Title: Saccharomyces cerevisiae FAA4, Long-chain-fatty-acid--CoA ligase 4

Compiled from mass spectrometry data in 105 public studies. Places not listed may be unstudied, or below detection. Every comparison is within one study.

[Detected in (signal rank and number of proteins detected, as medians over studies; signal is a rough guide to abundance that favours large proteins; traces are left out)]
- meiotic cells — #230 of 2600 (1 study)
- cultured cells — #550 of 3000 (85 studies, middle half 430 to 730)
- colonies — #1100 of 2500 (1 study)

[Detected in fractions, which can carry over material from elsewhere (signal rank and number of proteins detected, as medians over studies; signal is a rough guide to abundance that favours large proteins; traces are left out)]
- cultured cells, vacuolar membrane — #180 of 2600 (1 study)
- cultured cells, ribosomes — #150 of 1900 (1 study)
- cultured cells, carbonate-washed membranes — #200 of 2900 (1 study)
- cultured cells, crude membranes — #280 of 3500 (1 study)
- cultured cells, vacuoles — #200 of 1600 (4 studies, 170 to 280)
- cultured cells, insoluble fraction — #290 of 3000 (2 studies)
- cultured cells, 12,000 g pellet — #350 of 3600 (1 study)
- cultured cells, 1,000 g pellet — #380 of 3900 (1 study)
- cultured cells, 24,000 g pellet — #380 of 3400 (1 study)
- cultured cells, 6,000 g pellet — #420 of 4000 (1 study)
- cultured cells, ER membranes, Elo3 immunoisolation — #310 of 2100 (1 study)
- cultured cells, 3,000 g pellet — #440 of 3900 (1 study)
- cultured cells, size-exclusion fraction 5 (high molecular weight) — #170 of 610 (1 study)
- cultured cells, ER membranes, Rtn1 immunoisolation — #350 of 1600 (1 study)
- cultured cells, nucleus — #570 of 3400 (2 studies, 510 to 630)
- cultured cells, chromatin — #650 of 4300 (2 studies, 520 to 780)
- cultured cells, 78,000 g pellet — #590 of 2800 (1 study)
- cultured cells, mitochondria — #640 of 3000 (3 studies, 410 to 830)
- cultured cells, soluble fraction — #640 of 2700 (3 studies, 250 to 680)
- cultured cells, cytosol — #770 of 2600 (1 study)

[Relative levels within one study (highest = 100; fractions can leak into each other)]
- fractions of cultured cells: 1,000 g pellet 100, 3,000 g pellet 94, 6,000 g pellet 75, 12,000 g pellet 73, down to cytosol 23

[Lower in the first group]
- wild-type Saccharomyces cerevisiae cells grown in SCD medium | tunicamycin (4 h) vs untreated | 2.4× (n=4)
- wild-type Saccharomyces cerevisiae cells grown in SCD medium | tunicamycin (4 h) vs untreated, in rpn4 deletion cells | 1.8× (n=4)
- soluble fraction of Saccharomyces cerevisiae cultures | 42 °C for 30 min vs 25 °C | 2× (n=6)
- soluble fraction of Saccharomyces cerevisiae cultures | 46 °C for 10 min vs 25 °C | 4× (n=3)
- soluble fraction of Saccharomyces cerevisiae cultures | 46 °C for 30 min vs 25 °C | 7.8× (n=3)
- Saccharomyces cerevisiae chemostat cultures at dilution rate 0.2 per hour | nitrogen limitation (C/N 30) vs carbon limitation | 1.4× (n=2)
- Saccharomyces cerevisiae chemostat cultures at dilution rate 0.2 per hour | nitrogen limitation (C/N 50) vs carbon limitation | 1.6× (n=2)
- Saccharomyces cerevisiae cells in culture, treated with bortezomib | heat stress 37 °C for 30 min vs 25 °C, both with bortezomib | 1.7× (n=3)
- Saccharomyces cerevisiae cells | 42 °C for 60 min vs 25 °C, wild type | 3.7× (n=3)
- Saccharomyces cerevisiae cells | 42 °C for 60 min vs 25 °C, Hsf1-depleted Msn2/4-deleted cells | 18× (n=3)
- Saccharomyces cerevisiae cells | 37 °C for 60 min vs 25 °C, Hsf1-depleted Msn2/4-deleted cells | 16× (n=3)
- Saccharomyces cerevisiae cells | Hsf1 depletion with Msn2/Msn4 deletion vs wild type, at 37 °C for 60 min | 18× (n=2)
- Saccharomyces cerevisiae cells | Hsf1 depletion with Msn2/Msn4 deletion vs wild type, at 42 °C for 60 min | 4.6× (n=3)
- high-speed sedimentation fractions of cross-linked lysate of Saccharomyces cerevisiae cells expressing Myc-tagged Tpk3 | heat stress (39 C) vs unstressed, supernatant fraction | 2× (n=3)
- clarified lysate of Saccharomyces cerevisiae BY4742 cells from log-phase culture | desiccated and rehydrated soluble fraction vs total lysate | 1.8× (n=3)
- whole-cell homogenate of Saccharomyces cerevisiae (strain SSY122) cells grown in SCD medium | 2 ug/ml tunicamycin (3 h) vs untreated | 1.7× (n=3)
- mitochondria isolated from Saccharomyces cerevisiae YPH499 cells | 37 °C vs 23 °C in wild type | 1.6× (n=4)

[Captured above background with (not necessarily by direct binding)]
- FTP affinity purifications from Saccharomyces cerevisiae cells | wild-type uS5-FTP pull-down vs FTP alone | quantified only in uS5 wild type (n=4)
- cobalt-affinity pull-downs from UV-irradiated Saccharomyces cerevisiae W303 cells | His-Hsc82 pull-down vs untagged strain pull-down | 2.1× (n=3)
- streptavidin pull-downs from Saccharomyces cerevisiae cells overexpressing Pex3 under the TEF1 promoter, grown in YPAD with biotin | Pex3-TurboID pull-down vs control without TurboID, both with 100 µM biotin for 3 h | 11× (n=3)
- streptavidin pull-downs of biotinylated proteins from isolated mitochondria of Saccharomyces cerevisiae | intermembrane space APEX vs no APEX, wild type | quantified only in WT IMS-APEX (n=4)

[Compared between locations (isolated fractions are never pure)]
- high-speed sedimentation fractions of cross-linked lysate of Saccharomyces cerevisiae cells expressing Myc-tagged Tpk3 | pellet vs supernatant fraction, unstressed | 1.9× lower (n=3)
- Saccharomyces cerevisiae cells expressing Elo3 bait grown in SCD complete medium | Elo3-isolated ER membranes vs whole cell lysate | 2.2× higher (n=3)
- Saccharomyces cerevisiae cells expressing Rtn1 bait grown in SCD complete medium | Rtn1-isolated ER membranes vs whole cell lysate | 2.3× higher (n=3)

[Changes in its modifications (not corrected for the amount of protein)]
- T539 phosphorylation (P47912): Saccharomyces cerevisiae wild-type cells grown in synthetic dextrose complete medium | nitrogen starvation vs exponential growth, wild type | 2.6× lower (n=6)